RvY_05606-1 – Uncharacterized protein in Ramazzottius varieornatus

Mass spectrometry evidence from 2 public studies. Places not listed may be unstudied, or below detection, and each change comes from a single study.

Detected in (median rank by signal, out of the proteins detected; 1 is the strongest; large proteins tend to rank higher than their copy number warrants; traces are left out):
- whole body [rank 1000 of 4300 (1 study)]
- storage cells [rank 1500 of 2800 (1 study)]

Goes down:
- rehydration for 60 min after desiccation vs hydrated control — storage cells isolated from adult Ramazzottius varieornatus tardigrades — 17× (n=3)